Protein abundance in a zinc-limited Mycolicibacterium smegmatis altRP mutant complemented in trans (rows 1–476 of 1428)

A Mycolicibacterium smegmatis mc2155 strain lacking the altRP operon, with the operon supplied again from a separate copy, was grown in Sauton's medium without added zinc (about 100 nM zinc). The operon encodes zinc-independent paralogues of ribosomal proteins that take over from zinc-binding versions when zinc is scarce. Total cellular protein was measured by label-free shotgun proteomics using spectral counts.

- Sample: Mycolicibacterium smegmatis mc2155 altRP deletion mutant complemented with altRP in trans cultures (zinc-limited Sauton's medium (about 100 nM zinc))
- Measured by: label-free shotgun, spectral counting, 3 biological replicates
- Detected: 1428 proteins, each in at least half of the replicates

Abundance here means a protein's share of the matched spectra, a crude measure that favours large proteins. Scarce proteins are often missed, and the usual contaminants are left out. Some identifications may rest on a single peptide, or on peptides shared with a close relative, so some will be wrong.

Gene or accession	Description	Amount (%)	Found in
MSMEG_6049	Secreted protein	2.7	3/3
mIHF	Integration host factor	2.2	3/3
MSMEG_2695	35 kDa protein	1.6	3/3
MSMEG_0024	Peptidyl-prolyl cis-trans isomerase	1.5	3/3
MSMEG_2079	Alcohol dehydrogenase	1.2	3/3
groES	Co-chaperonin GroES	1.2	3/3
gapA	Glyceraldehyde-3-phosphate dehydrogenase	1	3/3
rpsI	Small ribosomal subunit protein uS9	0.84	3/3
MSMEG_4533	Sulfate-binding protein	0.78	3/3
tuf	Elongation factor Tu	0.77	3/3
MSMEG_3811	Universal stress protein family protein, putative	0.75	3/3
tsf	Elongation factor Ts	0.74	3/3
rplA	Large ribosomal subunit protein uL1	0.71	3/3
MSMEG_5790	Uncharacterized protein MSMEG_5790/MSMEI_5637	0.71	3/3
hup	DNA-binding protein HupB	0.69	3/3
MSMEG_5732	Monooxygenase	0.65	3/3
MSMEG_6189	CRP-like cAMP-activated global transcriptional regulator	0.65	3/3
rpsD	Small ribosomal subunit protein uS4	0.57	3/3
wag31	Cell wall synthesis protein Wag31	0.56	3/3
ndk	Nucleoside diphosphate kinase	0.55	3/3
mspB	Porin MspB	0.55	2/3
MSMEG_6398	Antigen 85-A	0.54	3/3
MSMEG_2352		0.48	3/3
frr	Ribosome-recycling factor	0.48	3/3
MSMEG_4891	Alkyl hydroperoxide reductase C	0.47	3/3
MSMEG_6431	Nucleoid-associated protein EspR	0.47	3/3
MSMEG_6059	IrpA	0.47	3/3
garA	Glycogen accumulation regulator GarA	0.45	3/3
rpsG	Small ribosomal subunit protein uS7	0.43	3/3
MSMEG_2027	Nitroreductase	0.43	3/3
dnaK	Chaperone protein DnaK	0.41	3/3
MSMEG_1392	Alcohol dehydrogenase, class IV	0.4	3/3
MSMEG_4064	Zinc-binding alcohol dehydrogenase	0.4	3/3
MSMEG_3932	14 kDa antigen	0.39	3/3
MSMEG_0114	Extracellular solute-binding protein, family protein 3	0.39	3/3
MSMEG_2261	DUF1641 domain-containing protein	0.39	3/3
bpa	Bacterial proteasome activator	0.37	3/3
rpsF	Small ribosomal subunit protein bS6	0.37	3/3
MSMEG_2850	Mycobacterial family protein 11 protein	0.36	3/3
MSMEG_1513	Luciferase-like domain-containing protein	0.35	3/3
MSMEG_3507	Fructose-bisphosphate aldolase class 1	0.35	3/3
rpsQ	Small ribosomal subunit protein uS17	0.35	3/3
rpsP	Small ribosomal subunit protein bS16	0.35	3/3
MSMEG_6934		0.35	3/3
MSMEG_2351		0.34	3/3
metK	S-adenosylmethionine synthase	0.34	3/3
groEL2	Chaperonin GroEL 2	0.33	3/3
pgk	Phosphoglycerate kinase	0.33	3/3
MSMEG_4692	Uncharacterized protein MSMEG_4692/MSMEI_4575	0.33	3/3
MSMEG_6282	KanY protein	0.32	3/3
MSMEG_3255	DoxX subfamily protein, putative	0.31	3/3
MSMEG_4283		0.31	3/3
MSMEG_0372	Oxidoreductase, short chain dehydrogenase/reductase family protein	0.31	3/3
MSMEG_4476	Uncharacterized protein	0.31	3/3
MSMEG_4281		0.3	3/3
mspA	Porin MspA	0.3	2/3
MSMEG_3004	Deazaflavin-dependent nitroreductase family protein	0.29	3/3
MSMEG_1365		0.29	3/3
MSMEG_0835		0.29	3/3
MSMEG_5524		0.28	3/3
MSMEG_1652	O-acetylhomoserine sulfhydrylase	0.28	3/3
rplM	Large ribosomal subunit protein uL13	0.28	3/3
MSMEG_4920	Probable acetyl-CoA acetyltransferase	0.28	3/3
MSMEG_5837	Glutathione peroxidase	0.27	3/3
MSMEG_5412	Immunogenic protein MPT63	0.27	3/3
rplB	Large ribosomal subunit protein uL2	0.27	3/3
MSMEG_3099		0.26	3/3
rpsH	Small ribosomal subunit protein uS8	0.26	3/3
MSMEG_5183	3-Hydroxyacyl-CoA dehydrogenase	0.26	3/3
rplE	Large ribosomal subunit protein uL5	0.25	3/3
MSMEG_1514	Luciferase-like domain-containing protein	0.25	3/3
rplC	Large ribosomal subunit protein uL3	0.25	3/3
MSMEG_5246	NAD(P)H nitroreductase acg	0.25	3/3
MSMEG_2727	Glutamate binding protein	0.25	3/3
adk	Adenylate kinase	0.25	3/3
MSMEG_2111	Secreted chorismate mutase	0.25	3/3
trpC	Indole-3-glycerol phosphate synthase	0.25	3/3
greA	Transcription elongation factor GreA	0.24	3/3
MSMEG_6822	Beta-lactamase	0.24	3/3
rpsE	Small ribosomal subunit protein uS5	0.24	3/3
MSMEG_1950	CsbD family protein	0.23	3/3
rbpA	RNA polymerase-binding protein RbpA	0.23	3/3
MSMEG_1108	Hydrolase, alpha/beta fold family protein	0.23	3/3
MSMEG_2941	NAD dependent epimerase/dehydratase family protein	0.22	3/3
MSMEG_6292	Transcription elongation factor GreA	0.22	3/3
MSMEG_0935		0.22	3/3
MSMEG_6076		0.22	3/3
MSMEG_3247	Branched-chain amino acid ABC transporter substrate-binding protein	0.22	3/3
MSMEG_6518	Uncharacterized protein MSMEG_6518/MSMEI_6344	0.22	3/3
MSMEG_5029	Alkanal monooxygenase alpha chain	0.22	3/3
rpsS	Small ribosomal subunit protein uS19	0.22	3/3
rplD	Large ribosomal subunit protein uL4	0.22	3/3
MSMEG_0643	Extracellular solute-binding protein, family protein 5, putative	0.22	3/3
rplF	Large ribosomal subunit protein uL6	0.22	3/3
fgd	F420-dependent glucose-6-phosphate dehydrogenase	0.21	3/3
MSMEG_2410	Serine-threonine protein kinase	0.21	3/3
MSMEG_5070	Trypsin	0.21	3/3
infA	Translation initiation factor IF-1	0.21	3/3
MSMEG_1165	Nucleotide-binding protein MSMEG_1165	0.2	3/3
MSMEG_2378		0.2	3/3
MSMEG_0814	Membrane protein	0.2	3/3
thpA	D-threitol-binding protein	0.2	3/3
MSMEG_2766	DUF3710 domain-containing protein	0.2	3/3
MSMEG_1634	Probable forkhead-associated protein	0.2	3/3
MSMEG_4906	ThiS family protein	0.2	3/3
MSMEG_4303	Methyltransferase	0.19	3/3
rplJ	Large ribosomal subunit protein uL10	0.19	3/3
MSMEG_0550	Putative aliphatic sulfonates-binding protein	0.19	3/3
MSMEG_4242	Transcriptional regulatory protein	0.19	3/3
MSMEG_3124		0.19	3/3
MSMEG_0194	Serine esterase, cutinase family protein	0.18	3/3
MSMEG_2449		0.18	3/3
MSMEG_6746	Oxidoreductase, aldo/keto reductase family protein	0.18	3/3
MSMEG_0243	Haemophore haem-binding domain-containing protein	0.18	3/3
MSMEG_4306	Uncharacterized protein	0.18	3/3
MSMEG_5639	Enoyl-CoA hydratase	0.18	3/3
MSMEG_1602		0.18	3/3
MSMEG_3618	Alanine and proline-rich secreted protein Apa	0.18	3/3
MSMEG_6747	Oxidoreductase	0.18	3/3
MSMEG_2092	D-aminopeptidase	0.17	3/3
MSMEG_4921		0.17	3/3
rpsJ	Small ribosomal subunit protein uS10	0.17	3/3
rpoA	DNA-directed RNA polymerase subunit alpha	0.17	3/3
MSMEG_2408	Aldo-keto reductase MSMEG_2408/MSMEI_2347	0.17	3/3
MSMEG_4755	Peptidase M20	0.17	3/3
MSMEG_3620	Luciferase-like domain-containing protein	0.17	3/3
MSMEG_5273	Beta-ketoadipyl CoA thiolase	0.17	3/3
mtrA	DNA-binding response regulator MtrA	0.17	3/3
MSMEG_1474		0.17	3/3
rplX	Large ribosomal subunit protein uL24	0.17	3/3
MSMEG_1051	Immunogenic protein MPB64/MPT64	0.17	3/3
MSMEG_3138		0.17	3/3
MSMEG_3662	Mannose-binding lectin	0.16	3/3
MSMEG_1807	Biotin-dependent acyl-coenzyme A carboxylase alpha3 subunit	0.16	3/3
MSMEG_2658	Beta-lactamase	0.16	3/3
MSMEG_0711		0.16	3/3
MSMEG_4327	3-oxoacyl-[acyl-carrier-protein] synthase 1	0.16	3/3
fmt	Methionyl-tRNA formyltransferase	0.16	3/3
fbpB	Diacylglycerol acyltransferase/mycolyltransferase Ag85B	0.16	3/3
rplN	Large ribosomal subunit protein uL14	0.16	3/3
MSMEG_6256		0.16	3/3
MSMEG_0919	HBHA-like protein	0.16	3/3
rpmC	Large ribosomal subunit protein uL29	0.16	3/3
MSMEG_2974	Peptidyl-prolyl cis-trans isomerase	0.16	3/3
MSMEG_3147		0.16	3/3
MSMEG_4272	HesB/YadR/YfhF family protein	0.16	3/3
MSMEG_0383		0.15	3/3
MSMEG_0710		0.15	3/3
pdxS	Pyridoxal 5'-phosphate synthase subunit PdxS	0.15	3/3
MSMEG_5068	Iron-sulfur cluster carrier protein	0.15	3/3
MSMEG_6859	Oxidoreductase	0.15	3/3
MSMEG_5789	Putative thiosulfate sulfurtransferase	0.15	3/3
rimP	Ribosome maturation factor RimP	0.15	3/3
MSMEG_4199	Phospholipid-binding protein, PBP family	0.15	3/3
rpmA	Large ribosomal subunit protein bL27	0.15	3/3
MSMEG_5136	Helix-turn-helix motif	0.14	3/3
dapD	2,3,4,5-tetrahydropyridine-2,6-dicarboxylate N-succinyltransferase	0.14	3/3
MSMEG_3012	Acetyl-CoA acetyltransferases	0.14	3/3
MSMEG_6086	Antibiotic biosynthesis monooxygenase domain protein	0.14	3/3
ino1	Inositol-3-phosphate synthase	0.14	3/3
MSMEG_2750	Iron-dependent repressor IdeR	0.14	3/3
MSMEG_4753	thioredoxin-dependent peroxiredoxin	0.14	3/3
MSMEG_5771	Uncharacterized protein	0.14	3/3
MSMEG_3580	Antigen 85-C	0.14	3/3
MSMEG_3227		0.14	3/3
MSMEG_4917	Tetratricopeptide repeat domain protein	0.14	3/3
MSMEG_0903		0.14	3/3
MSMEG_0538	Regulatory protein, MarR	0.14	3/3
MSMEG_1954	ABC1 family protein	0.14	3/3
MSMEG_6938	ParB-like partition proteins	0.14	3/3
MSMEG_4684	Ribose-5-phosphate isomerase B	0.14	3/3
MSMEG_4141	Luciferase-like domain-containing protein	0.14	3/3
MSMEG_1657		0.14	3/3
rplI	Large ribosomal subunit protein bL9	0.14	3/3
MSMEG_1076	Acid stress chaperone HdeA	0.13	3/3
atpA	ATP synthase subunit alpha	0.13	3/3
MSMEG_3884	DUF4333 domain-containing protein	0.13	3/3
folD	Bifunctional protein FolD	0.13	3/3
MSMEG_5782		0.13	3/3
MSMEG_3059	Esterase	0.13	3/3
prcA	Proteasome subunit alpha	0.13	3/3
MSMEG_5030	Deazaflavin-dependent nitroreductase family protein	0.13	3/3
glyA	Serine hydroxymethyltransferase	0.13	3/3
MSMEG_0422	Transferase	0.13	3/3
MSMEG_5244	Two component transcriptional regulatory protein devr	0.13	3/3
MSMEG_4351	Oxidoreductase YjgI	0.13	3/3
MSMEG_3739		0.13	3/3
MSMEG_5733	Universal stress protein family protein	0.13	3/3
groEL1	Chaperonin GroEL 1	0.13	3/3
rpsC	Small ribosomal subunit protein uS3	0.13	3/3
MSMEG_4396	Isochorismatase hydrolase	0.12	3/3
MSMEG_6941	R3H domain-containing protein	0.12	3/3
rpsT	Small ribosomal subunit protein bS20	0.12	3/3
MSMEG_1028	Geranylgeranyl reductase	0.12	3/3
MSMEG_4722	NADP-dependent 3-hydroxy acid dehydrogenase YdfG	0.12	3/3
regX3	Sensory transduction protein RegX3	0.12	3/3
atpD	ATP synthase subunit beta	0.12	3/3
MSMEG_2010	Stress responsive A/B Barrel Domain superfamily protein	0.12	3/3
MSMEG_3619	Short chain dehydrogenase	0.12	3/3
rpsK	Small ribosomal subunit protein uS11	0.12	3/3
panC	Pantothenate synthetase	0.12	3/3
MSMEG_0593	LUD domain-containing protein	0.12	3/3
MSMEG_5427		0.12	3/3
MSMEG_1528	Cutinase	0.12	3/3
MSMEG_6804	Sugar ABC transporter substrate-binding protein	0.12	3/3
MSMEG_5512	Magnesium chelatase	0.12	3/3
MSMEG_6913	Transcriptional regulatory protein	0.12	3/3
MSMEG_4222		0.12	3/3
MSMEG_5196	Fasciclin domain protein	0.12	3/3
MSMEG_2026	Short chain dehydrogenase	0.12	3/3
proA	Gamma-glutamyl phosphate reductase	0.12	3/3
MSMEG_5240		0.12	3/3
MSMEG_4296	Protease	0.12	3/3
MSMEG_1694		0.11	3/3
MSMEG_1345		0.11	3/3
MSMEG_0754	DUF3151 domain-containing protein	0.11	3/3
MSMEG_4362	Universal stress protein family protein	0.11	3/3
MSMEG_3242	Starvation-inducible DNA-binding protein or fine tangled pili major subunit	0.11	3/3
MSMEG_6068		0.11	3/3
fabD	Malonyl CoA-acyl carrier protein transacylase	0.11	3/3
MSMEG_5770	Uncharacterized protein	0.11	3/3
MSMEG_6630	Uncharacterized protein MSMEG_6630	0.11	3/3
rplQ	Large ribosomal subunit protein bL17	0.11	3/3
MSMEG_1603	Uncharacterized oxidoreductase MSMEG_1603/MSMEI_1564	0.11	3/3
MSMEG_5225	Lipid droplet-associated protein	0.11	3/3
MSMEG_2731	Uncharacterized protein MSMEG_2731/MSMEI_2664	0.11	3/3
MSMEG_0416	Uncharacterized protein	0.11	3/3
dps	DNA protection during starvation protein	0.11	3/3
rplU	Large ribosomal subunit protein bL21	0.11	3/3
sigH	ECF RNA polymerase sigma factor SigH	0.11	3/3
MSMEG_4313	Glyoxalase/bleomycin resistance protein/dioxygenase	0.11	3/3
lprG	Lipoarabinomannan carrier protein LprG	0.11	3/3
MSMEG_4709	Enoyl-CoA hydratase	0.11	3/3
MSMEG_3235	ABC-type amino acid transport system, secreted component	0.11	3/3
MSMEG_1951	Conserved domain protein	0.11	3/3
MSMEG_6289	Trypsin	0.11	3/3
rpmF	Large ribosomal subunit protein bL32	0.11	3/3
MSMEG_2684		0.11	3/3
MSMEG_4645		0.11	3/3
MSMEG_5245	Universal stress protein family protein	0.11	3/3
MSMEG_1669		0.1	3/3
MSMEG_5342	DUF8129 domain-containing protein	0.1	3/3
MSMEG_3950	Universal stress protein MSMEG_3950/MSMEI_3859	0.1	3/3
MSMEG_2667	HpcH/HpaI aldolase/citrate lyase family protein, putative	0.1	3/3
rraA	Putative 4-hydroxy-4-methyl-2-oxoglutarate aldolase	0.1	3/3
MSMEG_5122	Ferredoxin	0.1	3/3
MSMEG_3489	SGNH hydrolase-type esterase domain-containing protein	0.1	3/3
MSMEG_4278		0.1	3/3
MSMEG_6579	Haemophore haem-binding domain-containing protein	0.1	3/3
eno	Enolase	0.1	3/3
MSMEG_0639	Oligopeptide transport ATP-binding protein AppF	0.1	3/3
MSMEG_0741	Luciferase-like domain-containing protein	0.099	3/3
rpsM	Small ribosomal subunit protein uS13	0.099	3/3
MSMEG_3778		0.098	3/3
MSMEG_3106	Quinone oxidoreductase	0.097	3/3
rpsR1	Small ribosomal subunit protein bS18A	0.096	3/3
MSMEG_1635	Nitroreductase family protein	0.096	3/3
MSMEG_1836		0.096	3/3
MSMEG_4631	DUF937 domain-containing protein	0.096	3/3
MSMEG_5258	Steroid delta-isomerase	0.095	3/3
MSMEG_6291	D-amino-acid dehydrogenase	0.095	3/3
MSMEG_6092	Nucleoid-associated protein Lsr2	0.095	3/3
MSMEG_0859	Transcriptional regulator, TetR family protein	0.095	3/3
MSMEG_4976	Isochorismatase hydrolase	0.095	3/3
guaB1	GMP reductase	0.094	3/3
MSMEG_0794	SGNH hydrolase-type esterase domain-containing protein	0.093	3/3
MSMEG_1546	Coenzyme B12-dependent glycerol dehydrogenase small subunit	0.093	3/3
MSMEG_6502	EfeO-type cupredoxin-like domain-containing protein	0.093	3/3
MSMEG_1755	Anti-sigm factor, ChrR	0.092	3/3
MSMEG_2136		0.092	3/3
MSMEG_3766	Uncharacterized protein	0.092	3/3
MSMEG_5156	Base excision DNA repair protein, HhH-GPD family protein	0.092	3/3
rpmD	Large ribosomal subunit protein uL30	0.091	3/3
MSMEG_6498	PASTA domain-containing protein	0.091	3/3
MSMEG_5871	HIT family protein	0.091	3/3
mftD	Pre-mycofactocin synthase	0.091	3/3
rplK	Large ribosomal subunit protein uL11	0.091	3/3
MSMEG_6050	Solute-binding lipoprotein	0.091	3/3
MSMEG_3137	Oxidoreductase	0.091	3/3
MSMEG_5081	DUF3117 domain-containing protein	0.09	3/3
MSMEG_5486	Peptidase S1 and S6, chymotrypsin/Hap	0.09	3/3
MSMEG_5680	Glyoxalase family protein	0.09	3/3
MSMEG_2961		0.089	3/3
mhpF	Acetaldehyde dehydrogenase 2	0.088	3/3
MSMEG_3645	BFN domain-containing protein	0.088	3/3
thiE	Thiamine-phosphate synthase	0.088	3/3
MSMEG_4742	Clavaldehyde dehydrogenase	0.088	3/3
MSMEG_0768	Rhodanese domain-containing protein	0.087	3/3
MSMEG_0394	Uncharacterized protein	0.087	3/3
MSMEG_5130	Probable monoacyl phosphatidylinositol tetramannoside-binding protein LpqW	0.087	3/3
MSMEG_5884	3-hydroxyisobutyrate dehydrogenase family protein	0.086	3/3
MSMEG_3100		0.085	3/3
MSMEG_5428		0.085	3/3
acpM	Meromycolate extension acyl carrier protein	0.085	3/3
MSMEG_4971	Probable nitronate monooxygenase	0.085	3/3
MSMEG_3626		0.085	3/3
MSMEG_3945	Universal stress protein family protein	0.085	3/3
MSMEG_4907	CysO-cysteine peptidase	0.085	3/3
rplS	Large ribosomal subunit protein bL19	0.085	3/3
MSMEG_0224	O-methyltransferase MdmC	0.085	3/3
rpsB	Small ribosomal subunit protein uS2	0.084	3/3
MSMEG_1661	D-alanyl-D-alanine carboxypeptidase	0.084	3/3
MSMEG_3640		0.084	3/3
MSMEG_6280	Nucleoid-associated protein MSMEG_6280	0.084	3/3
MSMEG_5368		0.084	3/3
MSMEG_1878		0.083	3/3
MSMEG_2641	Enoyl-CoA hydratase	0.083	3/3
MSMEG_4908	Endo-type 6-aminohexanoate oligomer hydrolase	0.083	3/3
MSMEG_3795	Recombinase RecA	0.082	3/3
MSMEG_0536	Intracellular protease, PfpI family protein	0.082	3/3
MSMEG_2580		0.082	3/3
MSMEG_6753	Oxidoreductase, short chain dehydrogenase/reductase family protein	0.082	3/3
MSMEG_3883	5'-3' exonuclease	0.081	3/3
cwsA	Cell wall synthesis protein CwsA	0.081	3/3
MSMEG_2436		0.081	3/3
MSMEG_4188	Short chain dehydrogenase	0.081	3/3
MSMEG_5666	DUF2630 domain-containing protein	0.08	3/3
MSMEG_4999	Bacterial extracellular solute-binding protein, family protein 5	0.08	3/3
MSMEG_3793		0.079	3/3
MSMEG_5696	'Cold-shock' DNA-binding domain protein	0.079	3/3
recA	Protein RecA	0.078	3/3
MSMEG_0361	beta-N-acetylhexosaminidase	0.078	3/3
MSMEG_0233	Lipoprotein Lpps	0.078	3/3
MSMEG_2426	Nitrogen regulatory protein P-II	0.078	3/3
MSMEG_0464	pyridoxal kinase	0.078	3/3
sucC	Succinate--CoA ligase [ADP-forming] subunit beta	0.078	3/3
MSMEG_0220	Monoacylglycerol lipase	0.078	3/3
MSMEG_0268	Transcriptional regulator, GntR family protein	0.077	3/3
MSMEG_6438	Histone-like protein Hns	0.077	3/3
dut	Deoxyuridine 5'-triphosphate nucleotidohydrolase	0.077	3/3
MSMEG_3479		0.076	3/3
MSMEG_2369	LppZ protein	0.076	3/3
egtB	Hercynine oxygenase	0.076	3/3
rplW	Large ribosomal subunit protein uL23	0.076	3/3
MSMEG_1958	endopeptidase La	0.075	3/3
MSMEG_3095	D-ribose-binding periplasmic protein	0.075	3/3
MSMEG_6520		0.075	3/3
MSMEG_1529	Cutinase	0.074	3/3
MSMEG_5707	Cupin domain protein	0.074	3/3
MSMEG_3209		0.074	3/3
MSMEG_3076		0.074	3/3
MSMEG_4497	PhoH-like protein	0.073	3/3
MSMEG_5328	dUTPase	0.073	3/3
MSMEG_3733	Glutathione peroxidase	0.073	3/3
MSMEG_1077	Cell entry (Mce) related family protein	0.073	3/3
MSMEG_2791	Pyridoxamine 5'-phosphate oxidase family protein	0.073	3/3
MSMEG_1567	Alpha/beta hydrolase family protein	0.073	3/3
MSMEG_3621		0.073	3/3
MSMEG_3086		0.072	3/3
MSMEG_1934	ATP-binding protein	0.072	3/3
MSMEG_5717	Pyridoxamine 5'-phosphate oxidase family protein	0.072	3/3
MSMEG_2688	Antibiotic biosynthesis monooxygenase domain protein	0.072	3/3
MSMEG_3080	Putative gluconeogenesis factor	0.072	3/3
MSMEG_5878	Cutinase	0.072	3/3
MSMEG_1913		0.071	3/3
MSMEG_5873	Uncharacterized protein	0.071	3/3
MSMEG_0773	Acetyltransferase	0.07	3/3
MSMEG_1191	DUF5652 domain-containing protein	0.07	3/3
MSMEG_3595	Uncharacterized protein	0.07	3/3
rbfA	Ribosome-binding factor A	0.069	3/3
MSMEG_1548	Propanediol utilization: dehydratase, medium subunit	0.069	3/3
MSMEG_2744	Thymidylate synthase	0.069	3/3
MSMEG_0215	YhhW family protein	0.068	3/3
MSMEG_5239		0.068	3/3
MSMEG_0035	FHA domain protein	0.068	3/3
rnc	Ribonuclease 3	0.068	3/3
MSMEG_5520	Luciferase-like domain-containing protein	0.068	3/3
MSMEG_5832		0.068	3/3
thiG	Thiazole synthase	0.067	3/3
MSMEG_6286	Putative aminotransferase MSMEG_6286/MSMEI_6121	0.067	3/3
MSMEG_4553	GAF domain, putative	0.067	3/3
tig	Trigger factor	0.067	3/3
carD	RNA polymerase-binding transcription factor CarD	0.067	3/3
MSMEG_5792	Peroxynitrite isomerase 2	0.067	3/3
MSMEG_4563	Puromycin N-acetyltransferase	0.067	3/3
MSMEG_6477		0.066	3/3
MSMEG_0703	Mycothiol-dependent maleylpyruvate isomerase metal-binding domain-containing protein	0.066	3/3
MSMEG_2940	Probable transcriptional regulatory protein MSMEG_2940/MSMEI_2866	0.066	3/3
MSMEG_5504	Conserved secreted protein	0.066	3/3
MSMEG_1927	Cobyrinic Acid a,c-diamide synthase	0.066	3/3
MSMEG_5796	Glycine cleavage T-protein (Aminomethyl transferase)	0.065	3/3
MSMEG_0834	Tuberculin related peptide	0.065	3/3
MSMEG_1419	Mitomycin antibiotics/polyketide fumonisin biosynthesis protein	0.065	3/3
MSMEG_2382	5-carboxymethyl-2-hydroxymuconate delta-isomerase	0.065	3/3
MSMEG_1890		0.065	3/3
MSMEG_2033	Oxidoreductase, zinc-binding dehydrogenase family protein	0.064	3/3
MSMEG_0216	3-hydroxyacyl-CoA dehydrogenase	0.064	3/3
murG	UDP-N-acetylglucosamine--N-acetylmuramyl-(pentapeptide) pyrophosphoryl-undecaprenol N-acetylglucosamine transferase	0.064	3/3
MSMEG_5222		0.064	3/3
MSMEG_0221	Secreted protein	0.063	3/3
MSMEG_1945	Ion channel membrane protein	0.063	3/3
MSMEG_0491	Transcriptional regulator, LacI family protein	0.063	3/3
MSMEG_3302	Short-chain dehydrogenase/reductase SDR	0.063	3/3
MSMEG_6524	ABC Polyamine/Opine/Phosphonate transporter, periplasmic ligand binding protein	0.063	3/3
xypA	Xylitol-binding protein	0.062	3/3
MSMEG_3500	Peroxide stress protein YaaA	0.062	3/3
MSMEG_3308	Universal stress protein family protein, putative	0.062	3/3
MSMEG_0828	Immunogenic protein MPT63	0.062	3/3
MSMEG_3058	Lipoprotein	0.061	3/3
MSMEG_5452	DUF5642 domain-containing protein	0.061	3/3
MSMEG_2064	Two-component system response regulator	0.061	3/3
katG2	Catalase-peroxidase 2	0.061	3/3
MSMEG_4121	GntR-family protein transcriptional regulator	0.061	3/3
MSMEG_6070		0.061	3/3
MSMEG_6783	Integral membrane protein	0.061	3/3
MSMEG_2528	Glycerate kinase	0.06	3/3
pdxT	Pyridoxal 5'-phosphate synthase subunit PdxT	0.06	3/3
MSMEG_3493	Secreted protein	0.06	3/3
MSMEG_4295	Hydrolase, alpha/beta fold family protein	0.06	3/3
MSMEG_5727		0.06	3/3
MSMEG_6129	Histidine kinase/HSP90-like ATPase domain-containing protein	0.06	3/3
MSMEG_3863	Pyridoxamine 5'-phosphate oxidase family protein	0.06	3/3
MSMEG_0002	6-phosphogluconate dehydrogenase, decarboxylating	0.06	3/3
MSMEG_2529	Glyoxylate reductase	0.06	3/3
MSMEG_1430	Transcriptional regulator, TetR family protein	0.059	3/3
gatC	Aspartyl/glutamyl-tRNA(Asn/Gln) amidotransferase subunit C	0.059	3/3
MSMEG_2932	HIT family protein hydrolase	0.059	3/3
MSMEG_6906	Hydrolase	0.059	3/3
MSMEG_3881	Proline dipeptidase	0.059	3/3
MSMEG_1471		0.059	3/3
MSMEG_6399	Antigen 85-C	0.058	3/3
MSMEG_6434	Uncharacterized protein	0.058	3/3
MSMEG_6047	Cation ABC transporter, periplasmic cation-binding protein, putative	0.058	3/3
MSMEG_3740		0.058	3/3
MSMEG_1822	biotin--[biotin carboxyl-carrier protein] ligase	0.058	3/3
MSMEG_5664	Peptidyl-prolyl cis-trans isomerase	0.058	3/3
MSMEG_6078	LpqE protein	0.058	3/3
MSMEG_2648	Sfp-type phosphopantetheinyl transferase	0.058	3/3
MSMEG_0539	CRP-like cAMP-activated global transcriptional regulator	0.058	3/3
MSMEG_4193	Phosphoglycerate mutase family protein	0.058	3/3
MSMEG_6114		0.058	3/3
MSMEG_6142	UDP-glucose 4-epimerase	0.058	3/3
fbiD	Phosphoenolpyruvate guanylyltransferase	0.058	3/3
MSMEG_3253	SalK	0.058	3/3
MSMEG_2430		0.057	3/3
rpoZ	DNA-directed RNA polymerase subunit omega	0.057	3/3
pyrH	Uridylate kinase	0.057	3/3
MSMEG_6235	Thiopurine S-methyltransferase (Tpmt) superfamily protein	0.056	3/3
MSMEG_0371	MaoC like domain protein	0.056	3/3
ssb	Single-stranded DNA-binding protein	0.056	3/3
MSMEG_3380	Pyridoxamine 5'-phosphate oxidase-related, FMN-binding	0.056	3/3
MSMEG_3430	SAM-dependent methyltransferase	0.056	3/3
MSMEG_2379		0.056	3/3
MSMEG_3278	DUF385 domain-containing protein	0.056	3/3
MSMEG_3046		0.055	3/3
MSMEG_5485	Molybdopterin biosynthesis protein	0.055	3/3
MSMEG_5191	Siderophore binding protein	0.055	3/3
MSMEG_3685	Transmembrane protein	0.055	3/3
MSMEG_0753	DUF4878 domain-containing protein	0.055	3/3
MSMEG_3221		0.055	3/3
MSMEG_3026	Putative pre-16S rRNA nuclease	0.055	3/3
pknB	Serine/threonine-protein kinase PknB	0.054	3/3
MSMEG_0187	Acetyltransferase	0.054	3/3
MSMEG_1039	Periplasmic binding protein	0.054	3/3
MSMEG_2117	Beta-glucoside-specific EII permease	0.054	3/3
MSMEG_6569	Secreted protein	0.054	3/3
MSMEG_0600	3-oxoacyl-[acyl-carrier-protein] reductase MabA	0.054	3/3
MSMEG_4558	PemK-like protein	0.054	3/3
MSMEG_0252		0.054	3/3
MSMEG_1001	Acetyltransferase, gnat family protein, putative	0.054	3/3
MSMEG_1476		0.053	3/3
MSMEG_5438		0.053	3/3
MSMEG_3065		0.053	3/3
MSMEG_4401	Phosphonoacetaldehyde hydrolase	0.053	3/3
MSMEG_0877	Dihydrodipicolinate synthase	0.053	3/3
hisE	Phosphoribosyl-ATP pyrophosphatase	0.053	3/3
MSMEG_2381	Peptidase S9 prolyl oligopeptidase catalytic domain-containing protein	0.053	3/3
MSMEG_5558	PASTA domain-containing protein	0.052	3/3
MSMEG_3944	Two component transcriptional regulatory protein devr	0.052	3/3
MSMEG_6127	Anti-sigma factor antagonist	0.052	3/3
MSMEG_5817	Bacterial SCP orthologue domain-containing protein	0.052	3/3
MSMEG_1053	Pyrrolo-quinoline quinone repeat domain-containing protein	0.052	3/3
MSMEG_6485	ATP binding protein	0.052	3/3
cysH	Adenosine 5'-phosphosulfate reductase	0.052	3/3
MSMEG_1735	NAD(P)H dehydrogenase (quinone)	0.051	3/3
MSMEG_5215	Deazaflavin-dependent nitroreductase family protein	0.051	3/3

A secreted protein (MSMEG_6049), integration host factor and several oxidoreductases and dehydrogenases sit near the top, alongside glycolytic enzymes, chaperones and translation factors. Alkyl hydroperoxide reductase C and IrpA are also prominent, in line with the oxidative stress response linked to zinc limitation.